## Translation initiation factor IF-2 (infB), Staphylococcus aureus

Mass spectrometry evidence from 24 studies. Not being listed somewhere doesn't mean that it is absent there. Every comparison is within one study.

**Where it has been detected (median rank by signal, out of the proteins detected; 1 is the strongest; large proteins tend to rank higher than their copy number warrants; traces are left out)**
cultured cells  no. 110 of 1300 (20 studies, middle half 74 to 170)

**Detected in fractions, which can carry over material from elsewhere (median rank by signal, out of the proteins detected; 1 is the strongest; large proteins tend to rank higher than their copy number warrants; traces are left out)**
cultured cells, insoluble fraction  no. 32 of 600 (1 study)
cultured cells, cell surface  no. 110 of 660 (2 studies, 63 to 160)
cultured cells, cytoplasm  no. 160 of 730 (1 study)
cultured cells, culture medium  no. 250 of 1000 (2 studies, 180 to 320)

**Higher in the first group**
SS1045B (0.5 uM, 18 h) vs DMSO vehicle [culture supernatant (secretome) of methicillin-resistant Staphylococcus aureus MRSA-1369 grown in chemically defined medium]: 2× (n=3)
growth in milk vs growth on BHI [Staphylococcus aureus JE2 (MRSA) cultures grown on agar]: 1.5× (n=5)

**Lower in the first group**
vancomycin (8 µg/mL, 30 min) vs untreated [cultures of vancomycin-intermediate Staphylococcus aureus strain JKD6008 grown in Mueller-Hinton medium]: 1.6× (n=3)
6 h vs 3 h of growth [secreted proteins from Staphylococcus aureus USA300 LAC cultures grown in TSB]: 2.1× (n=4)
16 h vs 3 h of growth [secreted proteins from Staphylococcus aureus USA300 LAC cultures grown in TSB]: 2.5× (n=4)

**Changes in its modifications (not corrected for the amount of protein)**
S146 phosphorylation (Q2G2D0): acidic pH 5.5 vs pH 7.4, wild type [Staphylococcus aureus NCTC 8325 cells]: 1.6× lower (n=4)
T243 phosphorylation (Q2G2D0): acidic pH 5.5 vs pH 7.4, wild type [Staphylococcus aureus NCTC 8325 cells]: 2.1× higher (n=4)